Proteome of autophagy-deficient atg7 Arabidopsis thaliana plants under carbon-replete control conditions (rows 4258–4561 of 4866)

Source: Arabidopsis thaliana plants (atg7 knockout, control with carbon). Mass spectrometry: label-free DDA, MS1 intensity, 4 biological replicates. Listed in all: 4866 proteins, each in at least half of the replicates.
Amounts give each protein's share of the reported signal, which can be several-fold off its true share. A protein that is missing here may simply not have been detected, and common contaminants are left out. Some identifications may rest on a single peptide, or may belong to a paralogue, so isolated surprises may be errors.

| symbol | protein | share (ppm) |
| --- | --- | --- |
| VHA-a1 | V-type proton ATPase subunit a1 | 1.2 |
| AT3G56990.1 | embryo sac development arrest 7 | 1.2 |
| PIMT1 | Protein-L-isoaspartate O-methyltransferase 1 | 1.2 |
| SUS3 | Sucrose synthase 3 | 1.2 |
| SAC6 | Phosphoinositide phosphatase SAC6 | 1.2 |
| At4g24270 | EMBRYO DEFECTIVE 140 | 1.1 |
| At3g15220 | non-specific serine/threonine protein kinase | 1.1 |
| At2g38680 | 5'-nucleotidase | 1.1 |
| At5g11700 | BEST Arabidopsis thaliana protein match is: glycine-rich protein (TAIR:AT4G32920.3) | 1.1 |
| PAI2 | N-(5'-phosphoribosyl)anthranilate isomerase 2, chloroplastic | 1.1 |
| ARAC3 | Rac-like GTP-binding protein ARAC3 | 1.1 |
| At1g31850 | Probable methyltransferase PMT20 | 1.1 |
| IMPA9 | Importin subunit alpha-9 | 1.1 |
| GRXC5 | Glutaredoxin-C5, chloroplastic | 1.1 |
| DSS1(V) | Protein DSS1 HOMOLOG ON CHROMOSOME V | 1.1 |
| At2g18245 | Alpha/beta-Hydrolases superfamily protein | 1.1 |
| At5g02160 | FtsH5 Interacting Protein | 1.1 |
| GASA7 | Gibberellin-regulated protein 7 | 1.1 |
| At3g60910 | S-adenosyl-L-methionine-dependent methyltransferases superfamily protein | 1.1 |
| GAMMACA1 | Gamma carbonic anhydrase 1, mitochondrial | 1.1 |
| At4g39680 | SAP domain-containing protein | 1.1 |
| SPT6 | Transcription elongation factor SPT6 homolog | 1.1 |
| At1g02460 | (thale cress) hypothetical protein | 1.1 |
| At3g15680 | At3g15680 | 1.1 |
| KAI2 | Probable esterase KAI2 | 1.1 |
| At1g26660 | Prefoldin chaperone subunit family protein | 1.1 |
| ICL | Isocitrate lyase | 1.1 |
| At5g04690 | Ankyrin repeat family protein | 1.1 |
| UGT76E11 | UDP-glycosyltransferase 76E11 | 1.1 |
| At4g08280 | Glutaredoxin-like protein | 1.1 |
| RLPH2 | Tyrosine-protein phosphatase RLPH2 | 1.1 |
| At1g19530 | RGA Target 1 | 1.1 |
| AT4G10750.1 |  | 1.1 |
| At5g23890 | AT5G23890 protein | 1.1 |
| At1g64840 | F-box/kelch-repeat protein At1g64840 | 1.1 |
| LIP5 | Protein HOMOLOG OF MAMMALIAN LYST-INTERACTING PROTEIN 5 | 1.1 |
| At5g03905 | Iron-sulfur assembly protein IscA-like 2, mitochondrial | 1.1 |
| At4g20930 | Probable 3-hydroxyisobutyrate dehydrogenase, mitochondrial | 1.1 |
| PAP12 | Fe(3+)-Zn(2+) purple acid phosphatase 12 | 1.1 |
| OTU5 | OVARIAN TUMOR DOMAIN-containing deubiquitinating enzyme 5 | 1.1 |
| MRL1 | Pentatricopeptide repeat-containing protein MRL1, chloroplastic | 1.1 |
| MSL1 | Mechanosensitive ion channel protein 1, mitochondrial | 1.1 |
| At3g53980 | (thale cress) hypothetical protein | 1.1 |
| RPS9C | Small ribosomal subunit protein uS4y | 1.1 |
| At1g60730 | Probable aldo-keto reductase 5 | 1.1 |
| PAP1 | Probable inactive purple acid phosphatase 1 | 1.1 |
| At5g32450 | RRM domain-containing protein | 1.1 |
| At1g12930 | Exportin-1/Importin-beta-like domain-containing protein | 1.1 |
| PTI12 | PTI1-like tyrosine-protein kinase 2 | 1.1 |
| At5g18200 | ADP-glucose phosphorylase | 1.1 |
| HMGB2 | High mobility group B protein 2 | 1.1 |
| At1g80630 | (thale cress) hypothetical protein | 1.1 |
| At5g18940 | At5g18940 | 1.1 |
| At5g58800 | Probable NAD(P)H dehydrogenase (quinone) FQR1-like 3 | 1.1 |
| NRPB7 | DNA-directed RNA polymerase II subunit 7 | 1 |
| UGT75B2 | UDP-glycosyltransferase 75B2 | 1 |
| SSL5 | Protein STRICTOSIDINE SYNTHASE-LIKE 5 | 1 |
| At5g57040 | Glyoxalase I-Like | 1 |
| STT3B | Dolichyl-diphosphooligosaccharide--protein glycosyltransferase subunit STT3B | 1 |
| XPO1B | Protein EXPORTIN 1B | 1 |
| MOR1 | Protein MOR1 | 1 |
| At1g64850 | At1g64850/F13O11_15 | 1 |
| JAL4 | Jacalin-related lectin 4 | 1 |
| SDH2-2 | Succinate dehydrogenase [ubiquinone] iron-sulfur subunit 2, mitochondrial | 1 |
| At5g16940 | Carbon-sulfur lyase | 1 |
| AT3G24560.2 | RASPBERRY 3 | 1 |
| PAO | Pheophorbide a oxygenase, chloroplastic | 1 |
| At4g33500 | Probable protein phosphatase 2C 62 | 1 |
| CBP60B | Calmodulin-binding protein 60 B | 1 |
| At5g49555 | Pyridine nucleotide-disulfide oxidoreductase domain-containing protein 2 | 1 |
| ATG18A | Autophagy-related protein 18a | 1 |
| PAS1 | Peptidyl-prolyl cis-trans isomerase PASTICCINO1 | 1 |
| OMA1 | Mitochondrial metalloendopeptidase OMA1 | 1 |
| At4g12230 | Maspardin | 1 |
| At3g10020 | HYPOXIA RESPONSE UNKNOWN PROTEIN 26 | 1 |
| At1g33020 | Putative F-box protein At1g33020 | 1 |
| CIP1 | COP1-interactive protein 1 | 1 |
| SIRB | Sirohydrochlorin ferrochelatase, chloroplastic | 1 |
| VPS25 | Vacuolar protein sorting-associated protein 25 | 0.98 |
| MGL | Methionine gamma-lyase | 0.98 |
| GGB | Geranylgeranyl transferase type-1 subunit beta | 0.98 |
| At1g76760 | Thioredoxin Y1, chloroplastic | 0.98 |
| ETFQO | Electron transfer flavoprotein-ubiquinone oxidoreductase, mitochondrial | 0.98 |
| CML10 | Calmodulin-like protein 10 | 0.98 |
| VPS28-1 | Vacuolar protein sorting-associated protein 28 homolog 1 | 0.97 |
| At1g28510 | (thale cress) hypothetical protein | 0.97 |
| At5g22120 | Uncharacterized protein At5g22120 | 0.97 |
| NAGS2 | Probable amino-acid acetyltransferase NAGS2, chloroplastic | 0.97 |
| At2g06500 | Ac-like transposase | 0.97 |
| UBC19 | Ubiquitin-conjugating enzyme E2 19 | 0.96 |
| At1g07310 | Calcium-dependent lipid-binding (CaLB domain) family protein | 0.96 |
| PNM1 | Small ribosomal subunit protein mL104 (rPPR9) | 0.96 |
| At3g27610 | Nucleotidylyl transferase superfamily protein | 0.96 |
| FKBP53 | Peptidyl-prolyl cis-trans isomerase FKBP53 | 0.96 |
| NIH | DExH-box ATP-dependent RNA helicase DExH2 | 0.95 |
| CM3 | Chorismate mutase 3, chloroplastic | 0.95 |
| AT3G49490.1 |  | 0.95 |
| PHOT2 | Phototropin-2 | 0.95 |
| APXT | L-ascorbate peroxidase T, chloroplastic | 0.95 |
| ABCF4 | ABC transporter F family member 4 | 0.93 |
| GRP3 | Glycine-rich protein 3 | 0.93 |
| At5g06220 | Uncharacterized protein At5g06220 | 0.93 |
| At1g80270 | Pentatricopeptide repeat-containing protein At1g80270, mitochondrial | 0.93 |
| At5g16590 | Probable inactive receptor kinase At5g16590 | 0.92 |
| At4g26860 | Pyridoxal phosphate homeostasis protein | 0.92 |
| MCM3 | DNA replication licensing factor MCM3 | 0.92 |
| PFK2 | ATP-dependent 6-phosphofructokinase 2 | 0.92 |
| ISA2 | Isoamylase 2, chloroplastic | 0.92 |
| RPL3B | Large ribosomal subunit protein uL3m | 0.91 |
| KINB1 | SNF1-related protein kinase regulatory subunit beta-1 | 0.91 |
| RLT1 | Homeobox-DDT domain protein RLT1 | 0.9 |
| At4g16770 | 2-oxoglutarate (2OG) and Fe(II)-dependent oxygenase superfamily protein | 0.9 |
| GTS1 | WD repeat-containing protein GTS1 | 0.89 |
| CLPX1 | CLP protease regulatory subunit CLPX1, mitochondrial | 0.89 |
| PDIL1-5 | Protein disulfide isomerase-like 1-5 | 0.89 |
| At1g18660 | IAN9-ASSOCIATED PROTEIN1 | 0.88 |
| LTPG16 | Non-specific lipid transfer protein GPI-anchored 16 | 0.88 |
| AT5G50460.1 |  | 0.87 |
| GRP3S | Glycine-rich protein 3 short isoform | 0.87 |
| AT5G50530.1 |  | 0.87 |
| At2g26200 | tRNA methyltransferase 140a | 0.87 |
| At3g59490 | Uncharacterized protein | 0.86 |
| IQD32 | Protein IQ-DOMAIN 32 | 0.86 |
| ACBP2 | Acyl-CoA-binding domain-containing protein 2 | 0.85 |
| At1g27190 | Probable inactive receptor kinase At1g27190 | 0.85 |
| RNS3 | Ribonuclease 3 | 0.85 |
| DGS1 | Protein DGS1, mitochondrial | 0.85 |
| At3g07660 | Flocculation protein (DUF1296) | 0.85 |
| RGTB2 | Geranylgeranyl transferase type-2 subunit beta 2 | 0.85 |
| MES15 | Putative methylesterase 15, chloroplastic | 0.84 |
| SRP19 | Signal recognition particle 19 kDa protein | 0.84 |
| PRP38 | Pre-mRNA-splicing factor 38 | 0.84 |
| PME5 | Pectinesterase 5 | 0.83 |
| PIN3 | Auxin efflux carrier component 3 | 0.83 |
| VPS41 | Vacuolar protein sorting-associated protein 41 homolog | 0.83 |
| EXO | Protein EXORDIUM | 0.83 |
| At2g29290 | Tropinone reductase homolog At2g29290 | 0.82 |
| HAC5 | Histone acetyltransferase HAC5 | 0.82 |
| At5g38640 | Translation initiation factor eIF2B subunit delta | 0.82 |
| QWRF3 | QWRF motif-containing protein 3 | 0.82 |
| CPK1 | Calcium-dependent protein kinase 1 | 0.82 |
| At5g07860 | HXXXD-type acyl-transferase family protein | 0.81 |
| At3g23300 | Probable methyltransferase PMT1 | 0.81 |
| FTSZ2-2 | Cell division protein FtsZ homolog 2-2, chloroplastic | 0.81 |
| SDP6 | Glycerol-3-phosphate dehydrogenase SDP6, mitochondrial | 0.8 |
| ELP6 | Elongator complex protein 6 | 0.8 |
| PEX5 | Peroxisome biogenesis protein 5 | 0.8 |
| At2g16710 | Iron-sulfur assembly protein IscA-like 1, mitochondrial | 0.8 |
| WTF9 | Protein WHAT'S THIS FACTOR 9, mitochondrial | 0.8 |
| ATG8B | Autophagy-related protein 8b | 0.79 |
| RAF24 | RAF-like serine/threonine-protein kinase 24 | 0.79 |
| CYTC-2 | Cytochrome c-2 | 0.79 |
| CFM2 | CRM-domain containing factor CFM2, chloroplastic | 0.79 |
| At3g12180 | Protein cornichon homolog 1 | 0.79 |
| NUP85 | Nuclear pore complex protein NUP85 | 0.78 |
| TATA | Sec-independent protein translocase protein TATA, chloroplastic | 0.78 |
| CYP71B7 | Cytochrome P450 71B7 | 0.78 |
| At2g01755 | DUF7734 domain-containing protein | 0.77 |
| LON2 | Lon protease homolog 2, peroxisomal | 0.77 |
| GLUTRBP | Glutamyl-tRNA reductase-binding protein, chloroplastic | 0.77 |
| AT1G24881.1 |  | 0.76 |
| At1g06690 | Uncharacterized oxidoreductase At1g06690, chloroplastic | 0.76 |
| RPP0C | Large ribosomal subunit protein uL10x | 0.76 |
| At4g00090 | AT4g00090/F6N15_8 | 0.76 |
| PVA12 | Vesicle-associated protein 1-2 | 0.75 |
| MIP2 | MAG2-interacting protein 2 | 0.73 |
| At1g01730 | T1N6.14 protein | 0.73 |
| UBP8 | Ubiquitin carboxyl-terminal hydrolase 8 | 0.73 |
| At5g52420 | PSI-INTERACTING ROOT-CELL ENRICHED 3 | 0.73 |
| PAF2 | Proteasome subunit alpha type-1-B | 0.73 |
| ALIS3 | ALA-interacting subunit 3 | 0.72 |
| TRE1 | Trehalase | 0.72 |
| STY8 | Serine/threonine-protein kinase STY8 | 0.72 |
| PP2A3 | Serine/threonine-protein phosphatase PP2A-3 catalytic subunit | 0.72 |
| FTSH9 | ATP-dependent zinc metalloprotease FTSH 9, chloroplastic | 0.72 |
| At5g13260 | Coiled-coil domain-containing protein SCD2 | 0.71 |
| GLYI4 | Glyoxylase I 4 | 0.71 |
| ACL5 | Thermospermine synthase ACAULIS5 | 0.71 |
| PAP15 | Purple acid phosphatase 15 | 0.71 |
| At5g08650 | Translation factor GUF1 homolog, chloroplastic | 0.71 |
| MSD2 | Superoxide dismutase [Mn] 2, mitochondrial | 0.71 |
| PER57 | Peroxidase 57 | 0.7 |
| At5g59480 | Putative ripening-related protein-like | 0.7 |
| At2g28790 | Pathogenesis-related thaumatin superfamily protein | 0.7 |
| At2g37680 | Glucose-induced degradation-like protein | 0.69 |
| At2g34570 | maternal effect embryo arrest 21 | 0.69 |
| ACP1 | Acyl carrier protein 1, chloroplastic | 0.69 |
| At5g53970 | Probable aminotransferase TAT2 | 0.68 |
| LEA14 | Probable desiccation-related protein LEA14 | 0.68 |
| SPK1 | Guanine nucleotide exchange factor SPIKE 1 | 0.68 |
| ATG8H | Autophagy-related protein 8h | 0.67 |
| RABH1D | Ras-related protein RABH1d | 0.67 |
| SMT3 | 24-methylenesterol C-methyltransferase 3 | 0.66 |
| AT5G46870.2 |  | 0.66 |
| CALS12 | Callose synthase 12 | 0.66 |
| AT3G27160.1 | GLUCOSE HYPERSENSITIVE 1, LOW PHOTOSYNTHETIC EFFICIENCY2 | 0.66 |
| At3g19508 | LYR motif-containing protein At3g19508 | 0.66 |
| At1g48200 | At1g48200 | 0.66 |
| ChlADR2 | NADPH-dependent aldehyde reductase 2, chloroplastic | 0.66 |
| CYP71B26 | Cytochrome P450 71B26 | 0.66 |
| DIN4 | 2-oxoisovalerate dehydrogenase subunit beta 2, mitochondrial | 0.65 |
| RH12 | DEAD-box ATP-dependent RNA helicase 12 | 0.65 |
| PABN2 | Polyadenylate-binding protein 2 | 0.65 |
| At3g12370 | Large ribosomal subunit protein uL10c | 0.65 |
| At1g23880 | At1g23880/T23E23_8 | 0.65 |
| MOS4 | Pre-mRNA-splicing factor SPF27 homolog | 0.65 |
| AMSH3 | AMSH-like ubiquitin thioesterase 3 | 0.65 |
| ANNAT7 | Annexin D7 | 0.65 |
| RAF20 | RAF-like serine/threonine-protein kinase 20 | 0.64 |
| FTSH11 | ATP-dependent zinc metalloprotease FTSH 11, chloroplastic/mitochondrial | 0.64 |
| VPS35B | Vacuolar protein sorting-associated protein 35B | 0.64 |
| At1g06070 | basic leucine-zipper 69 | 0.63 |
| EIF4B1 | Eukaryotic translation initiation factor 4B1 | 0.63 |
| At5g28740 | Uncharacterized protein | 0.63 |
| At4g32130 | ER membrane protein complex subunit 7 homolog | 0.63 |
| VPS18 | Vacuolar sorting protein 18 | 0.62 |
| 4CLL2 | 4-coumarate--CoA ligase-like 2 | 0.62 |
| NUP62 | Nuclear pore complex protein NUP62 | 0.61 |
| At4g27120 | DDRGK domain-containing protein 1 | 0.61 |
| UGT73B3 | UDP-glycosyltransferase 73B3 | 0.61 |
| PRA1B3 | PRA1 family protein B3 | 0.6 |
| KOC1 | Protein KINASE OF THE OUTER CHLOROPLAST MEMBRANE 1 | 0.6 |
| AT4G05440.1 | embryo sac development arrest 35, BICELLULAR POLLEN 1 | 0.6 |
| ML5 | Protein MEI2-like 5 | 0.6 |
| At3g25680 | SLH domain protein | 0.6 |
| AT2G04039.3 |  | 0.6 |
| GAT1_2.1 | Putative glutamine amidotransferase GAT1_2.1 | 0.59 |
| BCAT2 | Branched-chain-amino-acid aminotransferase 2, chloroplastic | 0.59 |
| At4g26130 | AT4g26130/F20B18_240 | 0.59 |
| AT1G25570.1 | malectin-like domain (MLD)- and leucine-rich repeat (LRR)-containing protein 1 | 0.59 |
| ARC5 | Dynamin-like protein ARC5 | 0.59 |
| VAMP711 | Vesicle-associated membrane protein 711 | 0.58 |
| EIF4B2 | Eukaryotic translation initiation factor 4B2 | 0.58 |
| CRC | 12S seed storage protein CRC | 0.58 |
| At1g21660 | AT1G21660 protein | 0.58 |
| At3g05625 | At3g05625 | 0.58 |
| ACBP3 | Acyl-CoA-binding domain-containing protein 3 | 0.58 |
| PAD4 | Lipase-like PAD4 | 0.57 |
| At1g27150 | T7N9.21 | 0.57 |
| PER37 | Peroxidase 37 | 0.56 |
| At3g08840 | D-alanine-D-alanine ligase family | 0.56 |
| At3g47630 | Phosphatidate cytidylyltransferase, mitochondrial | 0.55 |
| SBH1 | Sphinganine C4-monooxygenase 1 | 0.55 |
| At2g45640 | Histone deacetylase complex subunit SAP18 | 0.55 |
| SCYL2B | SCY1-like protein 2 B | 0.55 |
| BGAL4 | Beta-galactosidase 4 | 0.55 |
| PATL5 | Patellin-5 | 0.55 |
| SBT1.6 | Subtilisin-like protease SBT1.6 | 0.54 |
| FD1 | Ferredoxin-1, chloroplastic | 0.54 |
| At4g01400 | Pentatricopeptide repeat-containing protein At4g01400, mitochondrial | 0.54 |
| At4g04180 | P-loop containing nucleoside triphosphate hydrolases superfamily protein | 0.52 |
| PDK | [Pyruvate dehydrogenase (acetyl-transferring)] kinase, mitochondrial | 0.52 |
| HCF164 | Thioredoxin-like protein HCF164, chloroplastic | 0.52 |
| At1g56145 | non-specific serine/threonine protein kinase | 0.52 |
| XRN4 | 5'-3' exoribonuclease 4 | 0.52 |
| EIN2 | Ethylene-insensitive protein 2 | 0.52 |
| At5g49930 | embryo defective 1441 | 0.51 |
| At1g61900 | Uncharacterized GPI-anchored protein At1g61900 | 0.51 |
| AT1G49010.1 |  | 0.51 |
| At1g80180 | MAPK kinase substrate protein At1g80180 | 0.51 |
| At3g10970 | Haloacid dehalogenase-like hydrolase (HAD) superfamily protein | 0.5 |
| At4g36210 | Transmembrane/coiled-coil protein (DUF726) | 0.5 |
| At2g43465 | RNA-binding ASCH domain protein | 0.5 |
| MSL9 | Mechanosensitive ion channel protein 9 | 0.5 |
| UGT74E1 | UDP-glycosyltransferase 74E1 | 0.49 |
| PME6 | Probable pectinesterase/pectinesterase inhibitor 6 | 0.49 |
| ZFN2 | Zinc finger CCCH domain-containing protein 26 | 0.49 |
| At1g26320 | Zinc-binding dehydrogenase family protein | 0.49 |
| 2A6 | 1-aminocyclopropane-1-carboxylate oxidase homolog 5 | 0.49 |
| PLDALPHA2 | Phospholipase D alpha 2 | 0.48 |
| PLT6 | Probable polyol transporter 6 | 0.47 |
| MKK5 | Mitogen-activated protein kinase kinase 5 | 0.47 |
| CIPK5 | CBL-interacting serine/threonine-protein kinase 5 | 0.47 |
| QQT1 | GPN-loop GTPase QQT1 | 0.47 |
| At4g32960 | BRISC and BRCA1-A complex member 1 | 0.47 |
| ADF8 | Actin-depolymerizing factor 8 | 0.46 |
| At1g53345 | DHHA1 domain protein | 0.45 |
| LIR1 | Light-regulated protein 1, chloroplastic | 0.45 |
| HSP18.1 | 18.1 kDa class I heat shock protein | 0.45 |
| TMN7 | Transmembrane 9 superfamily member 7 | 0.45 |
| VIII-1 | Myosin-1 | 0.44 |
| 4CL4 | 4-coumarate--CoA ligase 4 | 0.44 |
| LTP3 | Non-specific lipid-transfer protein 3 | 0.44 |
| CPK13 | Calcium-dependent protein kinase 13 | 0.43 |
| ASHR2 | Histone-lysine N-methyltransferase ASHR2 | 0.43 |
| At1g15470 | XPO1-Interacting WD40 protein 1 | 0.43 |
| CHMP1B | ESCRT-related protein CHMP1B | 0.42 |
| At5g27670 | Probable histone H2A.5 | 0.42 |
| RNL | tRNA ligase 1 | 0.42 |
| AT1G19740.1 | Lon domain-containing protein 1 | 0.42 |
| At2g15130 | Plant basic secretory protein (BSP) family protein | 0.42 |
| At4g15420 | Ubiquitin fusion degradation UFD1 family protein | 0.41 |
| At1g77930 | DNA J protein C65 | 0.41 |
| ENODL9 | Early nodulin-like protein 9 | 0.41 |
| At1g03290 | ELKS/Rab6-interacting/CAST family protein | 0.41 |
| ATG11 | Autophagy-related protein 11 | 0.41 |
| LTPG13 | Non-specific lipid transfer protein GPI-anchored 13 | 0.4 |
| AT5G11480.1 |  | 0.4 |
| ARID3 | AT-rich interactive domain-containing protein 3 | 0.4 |
| At2g29260 | Tropinone reductase homolog At2g29260, chloroplastic | 0.4 |
| HOP3 | Hsp70-Hsp90 organizing protein 3 | 0.39 |
| AFPH2 | AFP homolog 2 | 0.39 |
| P58IPK | DnaJ protein P58IPK homolog | 0.39 |
| AP5M | AP-5 complex subunit mu | 0.39 |